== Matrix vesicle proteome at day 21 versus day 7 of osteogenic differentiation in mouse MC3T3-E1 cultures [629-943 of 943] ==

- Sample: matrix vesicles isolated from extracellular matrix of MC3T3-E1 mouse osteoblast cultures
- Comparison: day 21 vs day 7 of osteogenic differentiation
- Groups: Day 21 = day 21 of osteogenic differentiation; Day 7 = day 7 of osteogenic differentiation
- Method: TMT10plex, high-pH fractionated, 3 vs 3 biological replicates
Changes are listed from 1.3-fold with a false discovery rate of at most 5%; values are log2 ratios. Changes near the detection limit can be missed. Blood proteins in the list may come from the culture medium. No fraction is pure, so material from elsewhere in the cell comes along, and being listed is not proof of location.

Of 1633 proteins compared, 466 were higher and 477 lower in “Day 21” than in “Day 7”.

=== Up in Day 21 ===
Adk [P55264]: +0.6, 3/3 agree; Rer1 [Q9CQU3]: +0.6, 3/3 agree; Ncl [P09405]: +0.6, 3/3 agree; Nceh1 [Q8BLF1]: +0.6, 3/3 agree; Col6a6 [Q8C6K9]: +0.6, 3/3 agree; Pcbp1 [P60335]: +0.6, 3/3 agree; Dcxr [Q91X52]: +0.6, 3/3 agree; Cd82 [P40237]: +0.6, 3/3 agree.
Polr2c [P97760]: +0.6, 3/3 agree; Rras [P10833]: +0.6, 3/3 agree; Psma5 [Q9Z2U1]: +0.6, 3/3 agree; Vps28 [Q9D1C8]: +0.6, 3/3 agree; Acbd3 [Q8BMP6]: +0.6, 3/3 agree; Clic4 [Q9QYB1]: +0.6, 3/3 agree; Acsl4 [Q9QUJ7]: +0.6, 3/3 agree; Blmh [Q8R016]: +0.6, 3/3 agree.
Ap1b1 [O35643]: +0.6, 3/3 agree; Hsph1 [Q61699]: +0.6, 3/3 agree; Vcam1 [P29533]: +0.6, 3/3 agree; Napg [Q9CWZ7]: +0.6, 3/3 agree; Cisd2 [Q9CQB5]: +0.6, 3/3 agree; Marcksl1 [P28667]: +0.6, 3/3 agree; Mgat1 [P27808]: +0.6, 3/3 agree; Efr3a [Q8BG67]: +0.6, 3/3 agree.
Tnxb [A0A5F8MPH8]: +0.5, 3/3 agree; Psmb6 [Q60692]: +0.5, 3/3 agree; Gbp2 [Q9Z0E6]: +0.5, 3/3 agree; Snap23 [O09044]: +0.5, 3/3 agree; Ubb [P0CG49]: +0.5, 3/3 agree; Timp1 [P12032]: +0.5, 3/3 agree; Tagln2 [Q9WVA4]: +0.5, 3/3 agree; MLV-related proviral Env polyprotein (P10404): +0.5, 3/3 agree.
Ankfy1 [Q810B6]: +0.5, 3/3 agree; Gpr107 [Q8BUV8]: +0.5, 3/3 agree; P2ry10b [Q8BY68]: +0.5, 3/3 agree; C3 [P01027]: +0.5, 3/3 agree; Gsdmd [Q9D8T2]: +0.5, 3/3 agree; Ctnnd1 [P30999]: +0.5, 3/3 agree; Sqstm1 [Q64337]: +0.5, 3/3 agree; Gnpda2 [Q9CRC9]: +0.5, 3/3 agree.
Gapdh [P16858]: +0.5, 3/3 agree; Lin7c [O88952]: +0.5, 3/3 agree; Ptpn11 [P35235]: +0.5, 3/3 agree; Eno1 [P17182]: +0.5, 3/3 agree; Prdx6 [O08709]: +0.5, 3/3 agree; Tm9sf1 [Q9DBU0]: +0.5, 3/3 agree; Dpysl2 [O08553]: +0.5, 3/3 agree; Utrn [E9Q6R7]: +0.5, 3/3 agree.
Wdr12 [Q9JJA4]: +0.5, 3/3 agree; Cacna2d1 [O08532]: +0.5, 3/3 agree; Ctps1 [P70698]: +0.5, 3/3 agree; Csrp2 [P97314]: +0.5, 3/3 agree; Mvp [Q9EQK5]: +0.5, 3/3 agree; Rab1b [Q9D1G1]: +0.5, 3/3 agree; Slc25a3 [Q8VEM8]: +0.5, 3/3 agree; Pip4p1 [Q3TWL2]: +0.5, 3/3 agree.
Slpi [P97430]: +0.5, 3/3 agree; Tln2 [Q71LX4]: +0.5, 3/3 agree; Slc44a1 [Q6X893]: +0.5, 3/3 agree; Gdi2 [Q61598]: +0.5, 3/3 agree; Lox [P28301]: +0.5, 3/3 agree; Vim [P20152]: +0.5, 3/3 agree; Nampt [Q99KQ4]: +0.5, 3/3 agree; Npepl1 [Q6NSR8]: +0.5, 3/3 agree.
Tagln [P37804]: +0.5, 3/3 agree; Prkca [P20444]: +0.5, 3/3 agree; Prkar1a [Q9DBC7]: +0.5, 3/3 agree; Ccn5 [Q9Z0G4]: +0.5, 3/3 agree; Adam17 [Q9Z0F8]: +0.5, 3/3 agree; Marcks [P26645]: +0.5, 3/3 agree; Amdhd2 [Q8JZV7]: +0.5, 3/3 agree; P4hb [P09103]: +0.5, 3/3 agree.
Blvrb [Q923D2]: +0.5, 3/3 agree; Il1rap [Q61730]: +0.5, 3/3 agree; Inpp5a [Q7TNC9]: +0.5, 3/3 agree; Got1 [P05201]: +0.5, 3/3 agree; Ago2 [Q8CJG0]: +0.5, 3/3 agree; Napa [Q9DB05]: +0.5, 3/3 agree; Cr1l [Q64735]: +0.5, 3/3 agree; Itgav [P43406]: +0.5, 3/3 agree.
Hexb [P20060]: +0.5, 3/3 agree; Slc3a2 [P10852]: +0.5, 3/3 agree; Lamtor2 [Q9JHS3]: +0.5, 3/3 agree; Psmb2 [Q9R1P3]: +0.5, 3/3 agree; Lima1 [Q9ERG0]: +0.5, 3/3 agree; Hnrnpd [Q60668]: +0.5, 3/3 agree; Adamts5 [Q9R001]: +0.5, 3/3 agree; Vwa5a [Q99KC8]: +0.5, 3/3 agree.
H2-L [P01897]: +0.5, 3/3 agree; Tkt [P40142]: +0.5, 3/3 agree; Slc38a7 [Q8BWH0]: +0.5, 3/3 agree; Sbds [P70122]: +0.5, 3/3 agree; Psma3 [O70435]: +0.5, 3/3 agree; Dipk1a [Q9D6I7]: +0.5, 3/3 agree; Rab1a [P62821]: +0.5, 3/3 agree; Gnao1 [P18872]: +0.5, 3/3 agree.
Nptn [P97300]: +0.5, 3/3 agree; Tnfrsf10b [Q9QZM4]: +0.5, 3/3 agree; Atp6v1a [P50516]: +0.4, 3/3 agree; Tcirg1 [Q9JHF5]: +0.4, 3/3 agree; Dhrs1 [Q99L04]: +0.4, 3/3 agree; Plaa [P27612]: +0.4, 3/3 agree; Asph [Q8BSY0]: +0.4, 3/3 agree; Fus [P56959]: +0.4, 3/3 agree.
Dysf [Q9ESD7]: +0.4, 3/3 agree; Scarf2 [P59222]: +0.4, 3/3 agree; Erlin2 [Q8BFZ9]: +0.4, 3/3 agree; Emilin2 [Q8K482]: +0.4, 3/3 agree; Snx9 [Q91VH2]: +0.4, 3/3 agree; Mmp13 [P33435]: +0.4, 3/3 agree; Hnrnpab [Q99020]: +0.4, 3/3 agree; S1pr1 [O08530]: +0.4, 3/3 agree.
Rab23 [P35288]: +0.4, 3/3 agree; Gstm1 [P10649]: +0.4, 3/3 agree; Hsd17b11 [Q9EQ06]: +0.4, 3/3 agree; Slc12a7 [Q9WVL3]: +0.4, 3/3 agree; Swap70 [Q6A028]: +0.4, 3/3 agree; Wls [Q6DID7]: +0.4, 3/3 agree; Rab21 [P35282]: +0.4, 3/3 agree; Vapa [Q9WV55]: +0.4, 3/3 agree.
Hs2st1 [Q8R3H7]: +0.4, 3/3 agree; Osmr [O70458]: +0.4, 3/3 agree; Vapb [Q9QY76]: +0.4, 3/3 agree; Vps36 [Q91XD6]: +0.4, 3/3 agree; Gstm2 [P15626]: +0.4, 3/3 agree; Hnrnpr [Q8VHM5]: +0.4, 3/3 agree; Adamtsl4 [Q80T21]: +0.4, 3/3 agree; Sart3 [Q9JLI8]: +0.4, 3/3 agree.
Serpinf1 [P97298]: +0.4, 3/3 agree; Gnb2 [P62880]: +0.4, 3/3 agree; Pitpnb [P53811]: +0.4, 3/3 agree; Snx6 [Q6P8X1]: +0.4, 3/3 agree; Twf1 [Q91YR1]: +0.4, 3/3 agree; Psma6 [Q9QUM9]: +0.4, 3/3 agree; Psen1 [P49769]: +0.4, 3/3 agree; Uqcrh [P99028]: +0.4, 3/3 agree.
Pdgfra [P26618]: +0.4, 3/3 agree; Ckap4 [Q8BMK4]: +0.4, 3/3 agree; Ap2a2 [P17427]: +0.4, 3/3 agree; Abr [Q5SSL4]: +0.4, 3/3 agree; Tpt1 [P63028]: +0.4, 3/3 agree; Capza2 [P47754]: +0.4, 3/3 agree; Tubb2a [Q7TMM9]: +0.4, 3/3 agree; Dennd4c [A6H8H2]: +0.4, 3/3 agree.
Mgat2 [Q921V5]: +0.4, 3/3 agree; Qdpr [Q8BVI4]: +0.4, 3/3 agree; Pon3 [Q62087]: +0.4, 3/3 agree; Lamb1 [P02469]: +0.4, 3/3 agree; Psma2 [P49722]: +0.4, 3/3 agree; Pgam1 [Q9DBJ1]: +0.4, 3/3 agree; Ncam1 [P13595]: +0.4, 3/3 agree; Ctsb [P10605]: +0.4, 3/3 agree.

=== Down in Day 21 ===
Tjp1 [P39447]: -0.7, 3/3 agree; Acly [Q91V92]: -0.7, 3/3 agree; Lrrc17 [Q9CXD9]: -0.7, 3/3 agree; Mthfd1 [Q922D8]: -0.7, 3/3 agree; Nomo1 [Q6GQT9]: -0.7, 3/3 agree; Eef1g [Q9D8N0]: -0.7, 3/3 agree; Sec24b [Q80ZX0]: -0.7, 3/3 agree; Psmc6 [P62334]: -0.7, 3/3 agree; Srp72 [F8VQC1]: -0.7, 3/3 agree; Arpc5 [Q9CPW4]: -0.7, 3/3 agree; Prmt1 [Q9JIF0]: -0.7, 3/3 agree; Rps21 [Q9CQR2]: -0.7, 3/3 agree; Rps6 [P62754]: -0.7, 3/3 agree; Trio [Q0KL02]: -0.7, 3/3 agree; Myl6 [Q60605]: -0.7, 3/3 agree; Ift140 [E9PY46]: -0.7, 3/3 agree; Cemip2 [Q5FWI3]: -0.7, 3/3 agree; Impdh2 [P24547]: -0.7, 3/3 agree; Tgfbr2 [Q62312]: -0.7, 3/3 agree; Snrnp200 [Q6P4T2]: -0.7, 3/3 agree; Rps20 [P60867]: -0.7, 3/3 agree; Ube2n [P61089]: -0.7, 3/3 agree.
Timp2 [P25785]: -0.7, 3/3 agree; Entpd3 [Q8BFW6]: -0.7, 3/3 agree; Rps3 [P62908]: -0.7, 3/3 agree; Cdk4 [P30285]: -0.7, 3/3 agree; Ppp2r1a [Q76MZ3]: -0.7, 3/3 agree; Pik3c3 [Q6PF93]: -0.7, 3/3 agree; Copz2 [Q9JHH9]: -0.7, 3/3 agree; Ctcf [Q61164]: -0.7, 3/3 agree; Paics [Q9DCL9]: -0.7, 3/3 agree; Ipo9 [Q91YE6]: -0.7, 3/3 agree; Rac1 [P63001]: -0.7, 3/3 agree; Hpcal1 [P62748]: -0.7, 3/3 agree; Myo1e [E9Q634]: -0.7, 3/3 agree; Grem2 [O88273]: -0.7, 3/3 agree; Rcn3 [Q8BH97]: -0.6, 3/3 agree; Cse1l [Q9ERK4]: -0.6, 3/3 agree; Rpn2 [Q9DBG6]: -0.6, 3/3 agree; Cul3 [Q9JLV5]: -0.6, 3/3 agree; Gyg1 [Q9R062]: -0.6, 3/3 agree; Skic2 [Q6NZR5]: -0.6, 3/3 agree; H2ax [P27661]: -0.6, 3/3 agree; Eprs1 [Q8CGC7]: -0.6, 3/3 agree.
Rai14 [Q9EP71]: -0.6, 3/3 agree; Ahnak [E9Q616]: -0.6, 3/3 agree; Fn1 [P11276]: -0.6, 3/3 agree; Stmn1 [P54227]: -0.6, 3/3 agree; Cnot1 [Q6ZQ08]: -0.6, 3/3 agree; Mat2a [Q3THS6]: -0.6, 3/3 agree; Fdps [Q920E5]: -0.6, 3/3 agree; Actr1b [Q8R5C5]: -0.6, 3/3 agree; Nt5dc2 [A0A2I3BR81]: -0.6, 3/3 agree; Sf3b1 [Q99NB9]: -0.6, 3/3 agree; Iqsec1 [Q8R0S2]: -0.6, 3/3 agree; Gtpbp4 [Q99ME9]: -0.6, 3/3 agree; Chuk [Q60680]: -0.6, 3/3 agree; Plec [Q9QXS1]: -0.6, 3/3 agree; Bzw2 [Q91VK1]: -0.6, 3/3 agree; Nradd [Q8CJ26]: -0.6, 3/3 agree; Cope [O89079]: -0.6, 3/3 agree; Fat1 [A0A1L1SQU7]: -0.6, 3/3 agree; Igsf10 [Q3V1M1]: -0.6, 3/3 agree; Pcolce [Q61398]: -0.6, 3/3 agree; Cemip [Q8BI06]: -0.6, 3/3 agree; Ppp2r5a [Q6PD03]: -0.6, 3/3 agree.
Taok1 [Q5F2E8]: -0.6, 3/3 agree; Mrps22 [Q9CXW2]: -0.6, 3/3 agree; Mpp1 [P70290]: -0.6, 3/3 agree; Ap3b1 [Q9Z1T1]: -0.6, 3/3 agree; Cab39 [Q06138]: -0.6, 3/3 agree; Ddx1 [Q91VR5]: -0.6, 3/3 agree; Pappa [Q8R4K8]: -0.6, 3/3 agree; Skic3 [F8VPK0]: -0.6, 3/3 agree; Mmp14 [P53690]: -0.5, 3/3 agree; Cul2 [Q9D4H8]: -0.5, 3/3 agree; Vcp [Q01853]: -0.5, 3/3 agree; Bzw1 [Q9CQC6]: -0.5, 3/3 agree; Adi1 [Q99JT9]: -0.5, 3/3 agree; Dnajc13 [D4AFX7]: -0.5, 3/3 agree; Rpn1 [Q91YQ5]: -0.5, 3/3 agree; Cyp51a1 [Q8K0C4]: -0.5, 3/3 agree; Pip4k2a [O70172]: -0.5, 3/3 agree; Dnm1 [P39053]: -0.5, 3/3 agree; Dcn [P28654]: -0.5, 3/3 agree; Fasn [P19096]: -0.5, 3/3 agree; Dctn2 [Q99KJ8]: -0.5, 3/3 agree; Rbpj [P31266]: -0.5, 3/3 agree.
H1-0 [P10922]: -0.5, 3/3 agree; Efemp2 [Q9WVJ9]: -0.5, 3/3 agree; Tubb5 [P99024]: -0.5, 3/3 agree; Fkbp9 [Q9Z247]: -0.5, 3/3 agree; P4ha1 [Q60715]: -0.5, 3/3 agree; Hspd1 [P63038]: -0.5, 3/3 agree; Septin5 [Q9Z2Q6]: -0.5, 3/3 agree; Ykt6 [Q9CQW1]: -0.5, 3/3 agree; Serpine2 [Q07235]: -0.5, 3/3 agree; Dctn3 [Q9Z0Y1]: -0.5, 3/3 agree; Mrpl11 [Q9CQF0]: -0.5, 3/3 agree; Igf2r [Q07113]: -0.5, 3/3 agree; Rps27a [P62983]: -0.5, 3/3 agree; Ilk [O55222]: -0.5, 3/3 agree; Rab33b [O35963]: -0.5, 3/3 agree; Acaca [Q5SWU9]: -0.5, 3/3 agree; Ldha [P06151]: -0.5, 3/3 agree; Pla2r1 [Q62028]: -0.5, 3/3 agree; Dync1h1 [Q9JHU4]: -0.5, 3/3 agree; Pfkm [P47857]: -0.5, 3/3 agree; Rack1 [P68040]: -0.5, 3/3 agree; Eif3b [Q8JZQ9]: -0.5, 3/3 agree.
Atxn10 [P28658]: -0.5, 3/3 agree; Ak1 [Q9R0Y5]: -0.5, 3/3 agree; Ap1g1 [P22892]: -0.5, 3/3 agree; Pcdhgc3 [Q91XX1]: -0.5, 3/3 agree; Stat3 [P42227]: -0.5, 3/3 agree; Uba6 [Q8C7R4]: -0.5, 3/3 agree; Cdc42bpa [Q3UU96]: -0.5, 3/3 agree; Ran [P62827]: -0.5, 3/3 agree; Gulp1 [Q8K2A1]: -0.5, 3/3 agree; Ehd2 [Q8BH64]: -0.5, 3/3 agree; Adamts1 [P97857]: -0.5, 3/3 agree; Fcsk [Q7TMC8]: -0.5, 3/3 agree; Mapk3 [Q63844]: -0.4, 3/3 agree; Thbs3 [Q05895]: -0.4, 3/3 agree; Ogdhl [E9Q7L0]: -0.4, 3/3 agree; Mrpl39 [Q9JKF7]: -0.4, 3/3 agree; Sptbn1 [Q62261]: -0.4, 3/3 agree; Capn5 [O08688]: -0.4, 3/3 agree; Myo5a [Q99104]: -0.4, 3/3 agree; Kirrel1 [Q80W68]: -0.4, 3/3 agree; Mov10 [P23249]: -0.4, 3/3 agree; Tpm2 [P58774]: -0.4, 3/3 agree.
Rps18 [P62270]: -0.4, 3/3 agree; Sh3gl1 [Q62419]: -0.4, 3/3 agree; S100a14 [Q9D2Q8]: -0.4, 3/3 agree; Myo6 [Q64331]: -0.4, 3/3 agree; Jak1 [P52332]: -0.4, 3/3 agree; Arf5 [P84084]: -0.4, 3/3 agree; Rdx [P26043]: -0.4, 3/3 agree; Pten [O08586]: -0.4, 3/3 agree; Psmc5 [P62196]: -0.4, 3/3 agree; Gps1 [Q99LD4]: -0.4, 3/3 agree; Cald1 [E9QA15]: -0.4, 3/3 agree; Thbs1 [P35441]: -0.4, 3/3 agree; Tfrc [Q62351]: -0.4, 3/3 agree; Fkbp1a [P26883]: -0.4, 3/3 agree; Fmnl3 [Q6ZPF4]: -0.4, 3/3 agree; Capn6 [O35646]: -0.4, 3/3 agree; Tpm1 [P58771]: -0.4, 3/3 agree; Fbln2 [P37889]: -0.4, 3/3 agree; Myo7a [P97479]: -0.4, 3/3 agree; Sars1 [P26638]: -0.4, 3/3 agree; Jup [Q02257]: -0.4, 3/3 agree; Elob [P62869]: -0.4, 3/3 agree.
Exoc3 [Q6KAR6]: -0.4, 3/3 agree; Gfpt1 [P47856]: -0.4, 3/3 agree; Dnaja1 [P63037]: -0.4, 3/3 agree; Tars1 [Q9D0R2]: -0.4, 3/3 agree; Notch2 [O35516]: -0.4, 3/3 agree; Ecpas [Q6PDI5]: -0.4, 3/3 agree; Prdx3 [P20108]: -0.4, 3/3 agree; Ap3d1 [O54774]: -0.4, 3/3 agree; Cdh11 [P55288]: -0.4, 3/3 agree.